Proteins co-purifying with wild-type FUBI-eS30 (FAU) versus a GFP control in human HEK293 cells

The ribosomal protein eS30 is made in human cells as a fusion with the ubiquitin-like protein FUBI, encoded together by the FAU gene. FUBI is cut off at its C-terminal glycines before eS30 ends up in mature 40S ribosomal subunits. Wild-type FUBI-eS30 carrying a C-terminal Strep II-HA tag was expressed from a tetracycline-inducible locus in HEK293 Flp-In T-REx cells and purified on StrepTactin beads. A Strep-HA-tagged GFP line, purified the same way, serves as the background control.

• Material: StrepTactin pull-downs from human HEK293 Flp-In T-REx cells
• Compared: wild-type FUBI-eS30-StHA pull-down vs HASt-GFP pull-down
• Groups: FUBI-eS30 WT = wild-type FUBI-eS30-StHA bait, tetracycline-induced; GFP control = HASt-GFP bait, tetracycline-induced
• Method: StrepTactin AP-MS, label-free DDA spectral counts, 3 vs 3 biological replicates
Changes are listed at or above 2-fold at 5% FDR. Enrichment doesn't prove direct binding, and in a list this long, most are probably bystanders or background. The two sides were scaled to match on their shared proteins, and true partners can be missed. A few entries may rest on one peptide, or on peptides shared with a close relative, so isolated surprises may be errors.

Of 2021 proteins tested, 240 were enriched.

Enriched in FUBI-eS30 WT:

| gene | name | factor |
| --- | --- | --- |
| EIF3A | Eukaryotic translation initiation factor 3 subunit A | 39-fold |
| SND1 | Staphylococcal nuclease domain-containing protein 1 | 38-fold |
| RPS13 | Small ribosomal subunit protein uS15 | 24-fold |
| FARSB | Phenylalanine--tRNA ligase beta subunit | 24-fold |
| EBNA1BP2 | Probable rRNA-processing protein EBP2 | 23-fold |
| MYBBP1A | Myb-binding protein 1A | 21-fold |
| STAU1 | Double-stranded RNA-binding protein Staufen homolog 1 | 18-fold |
| CCDC124 | Coiled-coil domain-containing protein 124 | 18-fold |
| ILF3 | Interleukin enhancer-binding factor 3 | 18-fold |
| LRRC59 | Leucine-rich repeat-containing protein 59 | 17-fold |
| RPL32 | Large ribosomal subunit protein eL32 | 16-fold |
| RPS17 | Small ribosomal subunit protein eS17 | 15-fold |
| CKAP4 | Cytoskeleton-associated protein 4 | 15-fold |
| DDX5 | Probable ATP-dependent RNA helicase DDX5 | 13-fold |
| RPS27A | Ubiquitin-ribosomal protein eS31 fusion protein | 13-fold |
| RPS9 | Small ribosomal subunit protein uS4 | 13-fold |
| XRCC6 | X-ray repair cross-complementing protein 6 | 13-fold |
| RBM4 | RNA-binding protein 4 | 12-fold |
| RPL35A | Large ribosomal subunit protein eL33 | 11-fold |
| RPS25 | Small ribosomal subunit protein eS25 | 10-fold |
| DDX50 | ATP-dependent RNA helicase DDX50 | 10-fold |
| EIF3B | Eukaryotic translation initiation factor 3 subunit B | 9.9-fold |
| FUBIeS30 | 40S ribosomal protein S30 | 9.9-fold |
| RPL35 | Large ribosomal subunit protein uL29 | 9.7-fold |
| RPL3 | Large ribosomal subunit protein uL3 | 9.3-fold |
| RPS29 | Small ribosomal subunit protein uS14 | 9.3-fold |
| RPS11 | Small ribosomal subunit protein uS17 | 8.8-fold |
| AIMP1 | Aminoacyl tRNA synthase complex-interacting multifunctional protein 1 | 8.8-fold |
| H1-10 | Histone H1.10 | 8.7-fold |
| EIF3D | Eukaryotic translation initiation factor 3 subunit D | 8.6-fold |
| RACK1 | Small ribosomal subunit protein RACK1 | 8.1-fold |
| HNRNPR | Heterogeneous nuclear ribonucleoprotein R | 8.1-fold |
| RPS3 | Small ribosomal subunit protein uS3 | 7.9-fold |
| EEF1G | Elongation factor 1-gamma | 7.9-fold |
| RPS23 | Small ribosomal subunit protein uS12 | 7.8-fold |
| RPS4X | Small ribosomal subunit protein eS4, X isoform | 7.6-fold |
| DDX24 | ATP-dependent RNA helicase DDX24 | 6.8-fold |
| RPS16 | Small ribosomal subunit protein uS9 | 6.8-fold |
| DHX9 | ATP-dependent RNA helicase A | 6.5-fold |
| RPS6 | Small ribosomal subunit protein eS6 | 6.4-fold |
| RPS10 | Small ribosomal subunit protein eS10 | 6.3-fold |
| EPRS1 | Bifunctional glutamate/proline--tRNA ligase | 6.2-fold |
| RPS24 | Small ribosomal subunit protein eS24 | 5.8-fold |
| SERBP1 | SERPINE1 mRNA-binding protein 1 | 5.8-fold |
| EIF3I | Eukaryotic translation initiation factor 3 subunit I | 5.8-fold |
| RPS21 | Small ribosomal subunit protein eS21 | 5.3-fold |
| RPL18A | Large ribosomal subunit protein eL20 | 5-fold |
| RPS19 | Small ribosomal subunit protein eS19 | 5-fold |
| RPL29 | Large ribosomal subunit protein eL29 | 4.7-fold |
| RPS3A | Small ribosomal subunit protein eS1 | 4.4-fold |
| RPL14 | Large ribosomal subunit protein eL14 | 4.4-fold |
| EEF2 | Elongation factor 2 | 4.3-fold |
| NPM1 | Nucleophosmin | 4.2-fold |
| RPL27 | Large ribosomal subunit protein eL27 | 4.1-fold |
| RPS5 | Small ribosomal subunit protein uS7 | 4.1-fold |
| RPL9 | Large ribosomal subunit protein uL6 | 4.1-fold |
| RPL5 | Large ribosomal subunit protein uL18 | 3.7-fold |
| RPS2 | Small ribosomal subunit protein uS5 | 3.6-fold |
| NCL | Nucleolin | 3.5-fold |
| RPL30 | Large ribosomal subunit protein eL30 | 3.1-fold |
| RPS8 | Small ribosomal subunit protein eS8 | 2.4-fold |
| RPL7 | Large ribosomal subunit protein uL30 | 2.4-fold |
| RPS12 | Small ribosomal subunit protein eS12 | 2.3-fold |

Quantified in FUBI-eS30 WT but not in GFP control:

| symbol | description | replicates detected |
| --- | --- | --- |
| IPO5 | Importin-5 | 3/3 |
| TSR1 | Pre-rRNA-processing protein TSR1 homolog | 3/3 |
| RRP12 | RRP12-like protein | 3/3 |
| LRRC47 | Leucine-rich repeat-containing protein 47 | 3/3 |
| LTV1 | Protein LTV1 homolog | 3/3 |
| BYSL | Bystin | 3/3 |
| HDLBP | Vigilin | 3/3 |
| USP16 | Ubiquitin carboxyl-terminal hydrolase 16 | 3/3 |
| NOB1 | RNA-binding protein NOB1 | 3/3 |
| LYAR | Cell growth-regulating nucleolar protein | 3/3 |
| RPS18 | Small ribosomal subunit protein uS13 | 3/3 |
| PARN | Poly(A)-specific ribonuclease PARN | 3/3 |
| DDX21 | Nucleolar RNA helicase 2 | 3/3 |
| RIOK2 | Serine/threonine-protein kinase RIO2 | 3/3 |
| UTP14A | U3 small nucleolar RNA-associated protein 14 homolog A | 3/3 |
| NSUN2 | RNA cytosine C(5)-methyltransferase NSUN2 | 3/3 |
| PNO1 | RNA-binding protein PNO1 | 3/3 |
| PA2G4 | Proliferation-associated protein 2G4 | 3/3 |
| LARP1 | La-related protein 1 | 3/3 |
| GNL3 | Guanine nucleotide-binding protein-like 3 | 3/3 |
| RPS15A | Small ribosomal subunit protein uS8 | 3/3 |
| RPL28 | Large ribosomal subunit protein eL28 | 3/3 |
| PDAP1 | 28 kDa heat- and acid-stable phosphoprotein | 3/3 |
| EIF2D | Eukaryotic translation initiation factor 2D | 3/3 |
| NOP14 | Nucleolar protein 14 | 3/3 |
| GTPBP4 | GTP-binding protein 4 | 3/3 |
| PARP1 | Poly [ADP-ribose] polymerase 1 | 3/3 |
| SLX9 | Ribosome biogenesis protein SLX9 homolog | 3/3 |
| MTDH | Protein LYRIC | 3/3 |
| RIOK1 | Serine/threonine-protein kinase RIO1 | 3/3 |
| DDX1 | ATP-dependent RNA helicase DDX1 | 3/3 |
| RPL13A | Large ribosomal subunit protein uL13 | 3/3 |
| PRRC2C | Protein PRRC2C | 3/3 |
| DHX30 | ATP-dependent RNA helicase DHX30 | 3/3 |
| FARSA | Phenylalanine--tRNA ligase alpha subunit | 3/3 |
| RPS15 | Small ribosomal subunit protein uS19 | 3/3 |
| PYM1 | Partner of Y14 and mago | 3/3 |
| RBM28 | RNA-binding protein 28 | 3/3 |
| RSL1D1 | Ribosomal L1 domain-containing protein 1 | 3/3 |
| RRP1B | Ribosomal RNA processing protein 1 homolog B | 3/3 |
| ZC3HAV1 | Zinc finger CCCH-type antiviral protein 1 | 3/3 |
| CDC5L | Cell division cycle 5-like protein | 3/3 |
| PRMT5 | Protein arginine N-methyltransferase 5 | 3/3 |
| BRIX1 | Ribosome biogenesis protein BRX1 homolog | 3/3 |
| PRPF19 | Pre-mRNA-processing factor 19 | 3/3 |
| DIMT1 | Dimethyladenosine transferase | 3/3 |
| TRMT1L | tRNA (guanine(27)-N(2))-dimethyltransferase | 3/3 |
| NOP2 | 28S rRNA (cytosine(4447)-C(5))-methyltransferase | 3/3 |
| RTCB | RNA-splicing ligase RtcB homolog | 3/3 |
| CKAP5 | Cytoskeleton-associated protein 5 | 3/3 |
| MARS1 | Methionine--tRNA ligase, cytoplasmic | 3/3 |
| RIOK3 | Serine/threonine-protein kinase RIO3 | 3/3 |
| FTSJ3 | pre-rRNA 2'-O-ribose RNA methyltransferase FTSJ3 | 3/3 |
| EDF1 | Endothelial differentiation-related factor 1 | 3/3 |
| RRBP1 | Ribosome-binding protein 1 | 3/3 |
| CSNK1E | Casein kinase I isoform epsilon | 3/3 |
| MAP4 | Microtubule-associated protein 4 | 3/3 |
| DDX10 | Probable ATP-dependent RNA helicase DDX10 | 3/3 |
| SRPK1 | SRSF protein kinase 1 | 3/3 |
| TRMT2A | tRNA (uracil-5-)-methyltransferase homolog A | 3/3 |
| ZFR | Zinc finger RNA-binding protein | 3/3 |
| PDCD4 | Programmed cell death protein 4 | 3/3 |
| DHX37 | Probable ATP-dependent RNA helicase DHX37 | 3/3 |
| NKRF | NF-kappa-B-repressing factor | 3/3 |
| ABCF2 | ATP-binding cassette sub-family F member 2 | 3/3 |
| EIF3L | Eukaryotic translation initiation factor 3 subunit L | 3/3 |
| MKI67 | Proliferation marker protein Ki-67 | 3/3 |
| XRN2 | 5'-3' exoribonuclease 2 | 3/3 |
| SSB | Lupus La protein | 3/3 |
| PHF6 | PHD finger protein 6 | 3/3 |
| IFRD1 | Interferon-related developmental regulator 1 | 3/3 |
| RARS1 | Arginine--tRNA ligase, cytoplasmic | 3/3 |
| NOC4L | Nucleolar complex protein 4 homolog | 3/3 |
| MAP1B | Microtubule-associated protein 1B | 3/3 |
| ADAR | Double-stranded RNA-specific adenosine deaminase | 3/3 |
| QARS1 | Glutamine--tRNA ligase | 3/3 |
| ERI1 | 3'-5' exoribonuclease 1 | 3/3 |
| ARHGEF2 | Rho guanine nucleotide exchange factor 2 | 3/3 |
| FBL | rRNA 2'-O-methyltransferase fibrillarin | 3/3 |
| SYNCRIP | Heterogeneous nuclear ribonucleoprotein Q | 3/3 |
| DDX17 | Probable ATP-dependent RNA helicase DDX17 | 3/3 |
| NOP16 | Nucleolar protein 16 | 3/3 |
| KRR1 | KRR1 small subunit processome component homolog | 3/3 |
| EXOSC10 | Exosome complex component 10 | 3/3 |
| EIF3F | Eukaryotic translation initiation factor 3 subunit F | 3/3 |
| PRKRA | Interferon-inducible double-stranded RNA-dependent protein kinase activator A | 3/3 |
| TUT7 | Terminal uridylyltransferase 7 | 3/3 |
| PURA | Transcriptional activator protein Pur-alpha | 3/3 |
| RRP15 | RRP15-like protein | 3/3 |
| EMG1 | Ribosomal RNA small subunit methyltransferase NEP1 | 3/3 |
| EIF2B3 | Translation initiation factor eIF2B subunit gamma | 3/3 |
| YTHDC2 | 3'-5' RNA helicase YTHDC2 | 3/3 |
| RBM42 | RNA-binding protein 42 | 3/3 |
| IGF2BP3 | Insulin-like growth factor 2 mRNA-binding protein 3 | 3/3 |
| XRCC5 | X-ray repair cross-complementing protein 5 | 3/3 |
| LARS1 | Leucine--tRNA ligase, cytoplasmic | 3/3 |
| DDX54 | ATP-dependent RNA helicase DDX54 | 3/3 |
| RTRAF | RNA transcription, translation and transport factor protein | 3/3 |
| PTBP1 | Polypyrimidine tract-binding protein 1 | 3/3 |
| SNRPA1 | U2 small nuclear ribonucleoprotein A' | 3/3 |
| MRTO4 | mRNA turnover protein 4 homolog | 3/3 |
| EIF2S3 | Eukaryotic translation initiation factor 2 subunit 3 | 3/3 |
| PRRC2A | Protein PRRC2A | 3/3 |
| TRIP4 | Activating signal cointegrator 1 | 3/3 |
| PDCD11 | Protein RRP5 homolog | 3/3 |
| RBM34 | RNA-binding protein 34 | 3/3 |
| SRSF5 | Serine/arginine-rich splicing factor 5 | 3/3 |
| DARS1 | Aspartate--tRNA ligase, cytoplasmic | 3/3 |
| HP1BP3 | Heterochromatin protein 1-binding protein 3 | 3/3 |
| DDX56 | Probable ATP-dependent RNA helicase DDX56 | 3/3 |
| NOL6 | Nucleolar protein 6 | 3/3 |
| ACOT9 | Acyl-coenzyme A thioesterase 9, mitochondrial | 3/3 |
| EIF2B4 | Translation initiation factor eIF2B subunit delta | 3/3 |
| EIF2S1 | Eukaryotic translation initiation factor 2 subunit 1 | 3/3 |
| MTREX | Exosome RNA helicase MTR4 | 3/3 |
| ABCF1 | ATP-binding cassette sub-family F member 1 | 3/3 |
| SRPK2 | SRSF protein kinase 2 | 3/3 |
| POP1 | Ribonucleases P/MRP protein subunit POP1 | 3/3 |
| MAP7D1 | MAP7 domain-containing protein 1 | 3/3 |
| BMS1 | Ribosome biogenesis protein BMS1 homolog | 3/3 |
| DHX57 | Putative ATP-dependent RNA helicase DHX57 | 3/3 |
| RPS27 | Small ribosomal subunit protein eS27 | 3/3 |
| RFC1 | Replication factor C subunit 1 | 3/3 |
| MMTAG2 | Multiple myeloma tumor-associated protein 2 | 3/3 |
| ASPH | Aspartyl/asparaginyl beta-hydroxylase | 3/3 |
| EIF3G | Eukaryotic translation initiation factor 3 subunit G | 3/3 |
| LARP4B | La-related protein 4B | 3/3 |
| CHLSN | Protein cholesin | 3/3 |
| BOP1 | Ribosome biogenesis protein BOP1 | 3/3 |
| PWP1 | Periodic tryptophan protein 1 homolog | 3/3 |
| MOV10 | Helicase MOV-10 | 3/3 |
| PDCD2L | Programmed cell death protein 2-like | 3/3 |
| EIF3H | Eukaryotic translation initiation factor 3 subunit H | 3/3 |
| YBX3 | Y-box-binding protein 3 | 3/3 |
| NAT10 | RNA cytidine acetyltransferase | 3/3 |
| RRS1 | Ribosome biogenesis regulatory protein homolog | 3/3 |
| PTRH2 | Peptidyl-tRNA hydrolase 2, mitochondrial | 3/3 |
| RFC4 | Replication factor C subunit 4 | 3/3 |
| KTN1 | Kinectin | 3/3 |
| CSNK1D | Casein kinase I isoform delta | 3/3 |
| H4C1 | Histone H4 | 3/3 |
| MRM3 | rRNA methyltransferase 3, mitochondrial | 3/3 |
| DDX55 | ATP-dependent RNA helicase DDX55 | 3/3 |
| SRPRB | Signal recognition particle receptor subunit beta | 3/3 |
| MAP7 | Ensconsin | 3/3 |
| POLR1A | DNA-directed RNA polymerase I subunit RPA1 | 3/3 |
| GPATCH4 | G patch domain-containing protein 4 | 3/3 |
| SRP72 | Signal recognition particle subunit SRP72 | 3/3 |
| CDC42BPA | Serine/threonine-protein kinase MRCK alpha | 3/3 |
| DDX52 | Probable ATP-dependent RNA helicase DDX52 | 3/3 |
| HADHA | Trifunctional enzyme subunit alpha, mitochondrial | 3/3 |
| ZNF622 | Cytoplasmic 60S subunit biogenesis factor ZNF622 | 3/3 |
| GTF3C1 | General transcription factor 3C polypeptide 1 | 3/3 |
| TMA16 | Translation machinery-associated protein 16 | 3/3 |
| KARS1 | Lysine--tRNA ligase | 3/3 |
| MRPL11 | Large ribosomal subunit protein uL11m | 3/3 |
| EIF2S2 | Eukaryotic translation initiation factor 2 subunit 2 | 3/3 |
| MOGS | Mannosyl-oligosaccharide glucosidase | 3/3 |
| SRSF4 | Serine/arginine-rich splicing factor 4 | 3/3 |
| SPOUT1 | 28S rRNA (uridine-N(3))-methyltransferase | 3/3 |
| SBF1 | Myotubularin-related protein 5 | 3/3 |
| LARP7 | La-related protein 7 | 3/3 |
| TRMT61A | tRNA (adenine(58)-N(1))-methyltransferase catalytic subunit TRMT61A | 3/3 |
| POLR1G | DNA-directed RNA polymerase I subunit RPA34 | 3/3 |
| RRP1 | Ribosomal RNA processing protein 1 homolog A | 3/3 |
| RPF2 | Ribosome production factor 2 homolog | 3/3 |
| DKC1 | H/ACA ribonucleoprotein complex subunit DKC1 | 3/3 |
| C11orf98 | Uncharacterized protein C11orf98 | 3/3 |
| SBDS | Ribosome maturation protein SBDS | 3/3 |
| UTP18 | U3 small nucleolar RNA-associated protein 18 homolog | 3/3 |
| EXOSC6 | Exosome complex component MTR3 | 3/3 |
| SRP68 | Signal recognition particle subunit SRP68 | 3/3 |
| MRPL47 | Large ribosomal subunit protein uL29m | 3/3 |
| NIFK | MKI67 FHA domain-interacting nucleolar phosphoprotein | 3/3 |
| POLR1C | DNA-directed RNA polymerases I and III subunit RPAC1 | 3/3 |
| NSA2 | Ribosome biogenesis protein NSA2 homolog | 3/3 |
| NOC3L | Nucleolar complex protein 3 homolog | 3/3 |

Small-subunit ribosomal proteins, translation initiation factor eIF3 subunits and RNA-binding proteins such as SND1, STAU1 and ILF3 are strongly enriched with the bait. Late 40S biogenesis factors TSR1, LTV1, bystin (BYSL), NOB1 and RRP12 were detected only with FUBI-eS30, which fits its incorporation into pre-40S particles. These are co-purifying proteins in a pull-down, not the whole-cell proteome.